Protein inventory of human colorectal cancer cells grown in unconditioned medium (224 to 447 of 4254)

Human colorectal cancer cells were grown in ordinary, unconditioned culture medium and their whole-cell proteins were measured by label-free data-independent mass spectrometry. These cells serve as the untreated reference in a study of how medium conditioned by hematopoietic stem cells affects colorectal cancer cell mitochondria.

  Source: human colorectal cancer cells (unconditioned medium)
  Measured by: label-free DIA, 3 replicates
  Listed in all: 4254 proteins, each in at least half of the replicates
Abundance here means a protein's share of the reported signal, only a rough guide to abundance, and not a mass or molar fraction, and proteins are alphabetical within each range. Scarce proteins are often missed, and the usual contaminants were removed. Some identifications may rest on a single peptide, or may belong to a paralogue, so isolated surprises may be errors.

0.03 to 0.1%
gene,accession,protein
A8K6Q8,A8K6Q8,Transferrin receptor protein 1
A8K8F0,A8K8F0,Glyoxalase domain-containing protein 4
ABHD10,Q9NUJ1,"Palmitoyl-protein thioesterase ABHD10, mitochondrial"
ACLY,P53396,ATP-citrate synthase
ACOT13,Q9NPJ3,Acyl-coenzyme A thioesterase 13
ACTG1,P63261,"Actin, cytoplasmic 2"
AHNAK,Q09666,Neuroblast differentiation-associated protein AHNAK
AK2,P54819,"Adenylate kinase 2, mitochondrial"
AKAP12,Q02952,A-kinase anchor protein 12
ANP32A,P39687,Acidic leucine-rich nuclear phosphoprotein 32 family member A
ANP32B,Q92688,Acidic leucine-rich nuclear phosphoprotein 32 family member B
ANXA3,P12429,Annexin A3
ARF1,P84077,ADP-ribosylation factor 1
ARHGDIA,P52565,Rho GDP-dissociation inhibitor 1
ATP1A1,P05023,Sodium/potassium-transporting ATPase subunit alpha-1
ATP5F1D,P30049,"ATP synthase F(1) complex subunit delta, mitochondrial"
ATP5ME,P56385,"ATP synthase F(0) complex subunit e, mitochondrial"
ATP5MG,O75964,"ATP synthase F(0) complex subunit g, mitochondrial"
ATP5PB,P24539,"ATP synthase peripheral stalk subunit b, mitochondrial"
ATP5PO,P48047,"ATP synthase peripheral stalk subunit OSCP, mitochondrial"
B3KSY7,B3KSY7,Sodium/potassium-transporting ATPase subunit alpha
B3KVY2,B3KVY2,"cDNA FLJ41718 fis, clone HLUNG2013097, highly similar to SPLICING FACTOR, ARGININE/SERINE-RICH 2"
B4DLN1,B4DLN1,"cDNA FLJ60124, highly similar to Mitochondrial dicarboxylate carrier"
B4DPS6,B4DPS6,"cDNA FLJ59371, highly similar to Exportin-2"
BSG,P35613,Basigin
CACYBP,Q9HB71,Calcyclin-binding protein
CAD,P27708,Multifunctional protein CAD
CALR,P27797,Calreticulin
CANX,P27824,Calnexin
CAPN1,P07384,Calpain-1 catalytic subunit
CAPRIN1,Q14444,Caprin-1
CAPZA1,P52907,F-actin-capping protein subunit alpha-1
CBX3,Q13185,Chromobox protein homolog 3
CCT5,P48643,T-complex protein 1 subunit epsilon
CD44,P16070,CD44 antigen
CDC37,Q16543,Hsp90 co-chaperone Cdc37
CDC42BPB,Q9Y5S2,Serine/threonine-protein kinase MRCK beta
CKB,P12277,Creatine kinase B-type
CLTA,P09496,Clathrin light chain A
CLTC,Q00610,Clathrin heavy chain 1
COTL1,Q14019,Coactosin-like protein
COX2,G9LKX8,Cytochrome c oxidase subunit 2
COX4I1,P13073,"Cytochrome c oxidase subunit 4 isoform 1, mitochondrial"
COX5B,P10606,"Cytochrome c oxidase subunit 5B, mitochondrial"
CRABP2,P29373,Cellular retinoic acid-binding protein 2
CTSB,P07858,Cathepsin B
DARS1,P14868,"Aspartate--tRNA ligase, cytoplasmic"
DDT,P30046,D-dopachrome decarboxylase
DECR1,Q16698,"2,4-dienoyl-CoA reductase [(3E)-enoyl-CoA-producing], mitochondrial"
DEK,P35659,Protein DEK
DHX9,Q08211,ATP-dependent RNA helicase A
DKFZp686M0430,Q5CZB5,Uncharacterized protein DKFZp686M0430
DSTN,P60981,Destrin
E5RI56,E5RI56,S-phase kinase-associated protein 1
EIF2S1,P05198,Eukaryotic translation initiation factor 2 subunit 1
EIF2S3,P41091,Eukaryotic translation initiation factor 2 subunit 3
EIF3B,P55884,Eukaryotic translation initiation factor 3 subunit B
EIF3F,O00303,Eukaryotic translation initiation factor 3 subunit F
EIF4A3,P38919,Eukaryotic initiation factor 4A-III
EIF4B,P23588,Eukaryotic translation initiation factor 4B
EIF5A,P63241,Eukaryotic translation initiation factor 5A-1
EIF6,P56537,Eukaryotic translation initiation factor 6
ELAVL1,Q15717,ELAV-like protein 1
ERP29,P30040,Endoplasmic reticulum resident protein 29
EWSR1,Q01844,RNA-binding protein EWS
FBL,P22087,rRNA 2'-O-methyltransferase fibrillarin
FBXO2,Q9UK22,F-box only protein 2
FEN1,P39748,Flap endonuclease 1
FKBP4,Q02790,Peptidyl-prolyl cis-trans isomerase FKBP4
FLNA,P21333,Filamin-A
FUBP1,Q96AE4,Far upstream element-binding protein 1
GANAB,Q14697,Neutral alpha-glucosidase AB
GDI2,P50395,Rab GDP dissociation inhibitor beta
GLO1,Q04760,Lactoylglutathione lyase
GNA13,Q14344,Guanine nucleotide-binding protein subunit alpha-13
GNB1,P62873,Guanine nucleotide-binding protein G(I)/G(S)/G(T) subunit beta-1
GOT2,P00505,"Aspartate aminotransferase, mitochondrial"
GSR,P00390,"Glutathione reductase, mitochondrial"
GSTO1,P78417,Glutathione S-transferase omega-1
HCFC1,P51610,Host cell factor 1
HDAC6,Q9UBN7,Protein deacetylase HDAC6
HEL-210,V9HW05,Epididymis luminal protein 210
HMGB1,P09429,High mobility group protein B1
HMGB2,P26583,High mobility group protein B2
HMGB3,O15347,High mobility group protein B3
HMGN2,P05204,Non-histone chromosomal protein HMG-17
HNRNPA3,P51991,Heterogeneous nuclear ribonucleoprotein A3
HNRNPF,P52597,Heterogeneous nuclear ribonucleoprotein F
HNRNPH1,A0A9L9PY23,Heterogeneous nuclear ribonucleoprotein H1
HNRNPL,A0AAG2TNG9,Heterogeneous nuclear ribonucleoprotein L
HNRNPM,P52272,Heterogeneous nuclear ribonucleoprotein M
HSPA4,P34932,Heat shock 70 kDa protein 4
HSPH1,Q92598,Heat shock protein 105 kDa
ILF2,Q12905,Interleukin enhancer-binding factor 2
ILF3,Q12906,Interleukin enhancer-binding factor 3
IMPDH,A0A994J749,Inosine-5'-monophosphate dehydrogenase
IQGAP1,P46940,Ras GTPase-activating-like protein IQGAP1
JPT1,Q9UK76,Jupiter microtubule associated homolog 1
KHDRBS1,Q07666,"KH domain-containing, RNA-binding, signal transduction-associated protein 1"
KHSRP,Q92945,Far upstream element-binding protein 2
KPNB1,Q14974,Importin subunit beta-1
LARP1,Q6PKG0,La-related protein 1
LMNB1,P20700,Lamin-B1
LRPPRC,P42704,"Leucine-rich PPR motif-containing protein, mitochondrial"
LRRC59,Q96AG4,Leucine-rich repeat-containing protein 59
MAGEB2,O15479,Melanoma-associated antigen B2
MARCKSL1,P49006,MARCKS-related protein
MAT2A,P31153,S-adenosylmethionine synthase isoform type-2
MATR3,P43243,Matrin-3
MRPL13,Q9BYD1,Large ribosomal subunit protein uL13m
MTAP,Q13126,S-methyl-5'-thioadenosine phosphorylase
MTPN,P58546,Myotrophin
MVD,P53602,Diphosphomevalonate decarboxylase
MYH9,P35579,Myosin-9
MYL12B/MYL12A,O14950,Myosin regulatory light chain 12B
NACA,E9PAV3,"Nascent polypeptide-associated complex subunit alpha, muscle-specific form"
NAP1L1,P55209,Nucleosome assembly protein 1-like 1
NASP,P49321,Nuclear autoantigenic sperm protein
NONO,Q15233,Non-POU domain-containing octamer-binding protein
NQO1,P15559,NAD(P)H dehydrogenase [quinone] 1
NUDC,Q9Y266,Nuclear migration protein nudC
NUP54,A0A8Q3SHX2,Nucleoporin 54
NUTF2,P61970,Nuclear transport factor 2
OAT,P04181,"Ornithine aminotransferase, mitochondrial"
OLA1,Q9NTK5,Obg-like ATPase 1
PA2G4,Q9UQ80,Proliferation-associated protein 2G4
PABPC1,P11940,Polyadenylate-binding protein 1
PAICS,P22234,Bifunctional phosphoribosylaminoimidazole carboxylase/phosphoribosylaminoimidazole succinocarboxamide synthetase
PARP1,P09874,Poly [ADP-ribose] polymerase 1
PCNA,P12004,Proliferating cell nuclear antigen
PDAP1,Q13442,28 kDa heat- and acid-stable phosphoprotein
PDHA1,P08559,"Pyruvate dehydrogenase E1 component subunit alpha, somatic form, mitochondrial"
PDIA4,P13667,Protein disulfide-isomerase A4
PDIA6,Q15084,Protein disulfide-isomerase A6
PFN2,P35080,Profilin-2
PGD,P52209,"6-phosphogluconate dehydrogenase, decarboxylating"
PHB2,Q99623,Prohibitin-2
PHGDH,O43175,D-3-phosphoglycerate dehydrogenase
PLEC,Q15149,Plectin
PLIN3,O60664,Perilipin-3
PMPCB,O75439,Mitochondrial-processing peptidase subunit beta
PPP2R1A,P30153,Serine/threonine-protein phosphatase 2A 65 kDa regulatory subunit A alpha isoform
PRDX1,Q06830,Peroxiredoxin-1
PRKCSH,P14314,Glucosidase 2 subunit beta
PRMT1,Q99873,Protein arginine N-methyltransferase 1
PSAP,P07602,Prosaposin
PSMA4,P25789,Proteasome subunit alpha type-4
PSMA6,P60900,Proteasome subunit alpha type-6
PSMA7,O14818,Proteasome subunit alpha type-7
PSMB6,P28072,Proteasome subunit beta type-6
PSMC1,P62191,26S proteasome regulatory subunit 4
PTBP1,A0A0U1RRM4,Polypyrimidine tract-binding protein 1
PTBP2,Q9UKA9,Polypyrimidine tract-binding protein 2
PYCR1,P32322,"Pyrroline-5-carboxylate reductase 1, mitochondrial"
RAB7A,P51149,Ras-related protein Rab-7a
RAC1,P63000,Ras-related C3 botulinum toxin substrate 1
RACK1,P63244,Small ribosomal subunit protein RACK1
RAD23B,P54727,UV excision repair protein RAD23 homolog B
RANBP1,P43487,Ran-specific GTPase-activating protein
RBBP4,Q09028,Histone-binding protein RBBP4
RBMX,P38159,"RNA-binding motif protein, X chromosome"
RHOA,P61586,Transforming protein RhoA
RPL13A,P40429,Large ribosomal subunit protein uL13
RPL22,P35268,Large ribosomal subunit protein eL22
RPL30,P62888,Large ribosomal subunit protein eL30
RPL32,P62910,Large ribosomal subunit protein eL32
RPL34,P49207,Large ribosomal subunit protein eL34
RPL37A,P61513,Large ribosomal subunit protein eL43
RPL9,P32969,Large ribosomal subunit protein uL6
RPLP1,P05386,Large ribosomal subunit protein P1
RPN1,P04843,Dolichyl-diphosphooligosaccharide--protein glycosyltransferase subunit 1
RPN2,P04844,Dolichyl-diphosphooligosaccharide--protein glycosyltransferase subunit 2
RPS21,P63220,Small ribosomal subunit protein eS21
RPS28,P62857,Small ribosomal subunit protein eS28
RPS29,P62273,Small ribosomal subunit protein uS14
RPS5,P46782,Small ribosomal subunit protein uS7
RSL1D1,O76021,Ribosomal L1 domain-containing protein 1
RTN4,Q9NQC3,Reticulon-4
RUVBL1,Q9Y265,RuvB-like 1
RUVBL2,Q9Y230,RuvB-like 2
SCD,O00767,Stearoyl-CoA desaturase
SEC22B,O75396,Vesicle-trafficking protein SEC22b
SEPTIN9,Q9UHD8,Septin-9
SERBP1,Q8NC51,SERPINE1 mRNA-binding protein 1
SFN,P31947,14-3-3 protein sigma
SFPQ,P23246,"Splicing factor, proline- and glutamine-rich"
SFXN4,Q6P4A7,Sideroflexin-4
SH3BGRL3,Q9H299,SH3 domain-binding glutamic acid-rich-like protein 3
SH3GL1,Q99961,Endophilin-A2
SHMT2,P34897,"Serine hydroxymethyltransferase, mitochondrial"
SNRPD2,P62316,Small nuclear ribonucleoprotein Sm D2
SNRPD3,P62318,Small nuclear ribonucleoprotein Sm D3
SNRPF,P62306,Small nuclear ribonucleoprotein F
SNU13,P55769,NHP2-like protein 1
SRP9,P49458,Signal recognition particle 9 kDa protein
SRSF1,Q07955,Serine/arginine-rich splicing factor 1
SRSF3,P84103,Serine/arginine-rich splicing factor 3
SRSF6,Q13247,Serine/arginine-rich splicing factor 6
SRSF7,Q16629,Serine/arginine-rich splicing factor 7
STMN2,Q93045,Stathmin-2
SYNCRIP,O60506,Heterogeneous nuclear ribonucleoprotein Q
TALDO1,P37837,Transaldolase
TBC1D4,O60343,TBC1 domain family member 4
TMA7,Q9Y2S6,Translation machinery-associated protein 7
TMPO,P42166,"Lamina-associated polypeptide 2, isoform alpha"
TMSB4X,P62328,Thymosin beta-4
TOP1,P11387,DNA topoisomerase 1
TPD52L2,O43399,Tumor protein D54
TRAP1,K0A7K7,TNF receptor-associated protein 1
TRIM28,Q13263,Transcription intermediary factor 1-beta
TUFM,P49411,"Elongation factor Tu, mitochondrial"
TXNDC17,Q9BRA2,Thioredoxin domain-containing protein 17
UBA1,P22314,Ubiquitin-like modifier-activating enzyme 1
UBE2V2,Q15819,Ubiquitin-conjugating enzyme E2 variant 2
VARS1,P26640,Valine--tRNA ligase
VCP,P55072,Transitional endoplasmic reticulum ATPase
VDAC1,P21796,Non-selective voltage-gated ion channel VDAC1
WDR1,O75083,WD repeat-containing protein 1
XRCC5,P13010,X-ray repair cross-complementing protein 5
XRCC6,P12956,X-ray repair cross-complementing protein 6
YA61,Q9NZ23,Drug-sensitive protein 1
YWHAB,B5BU24,14-3-3 protein beta/alpha
YWHAG,P61981,14-3-3 protein gamma
ZNF324/ZNF324B,O75467,Zinc finger protein 324A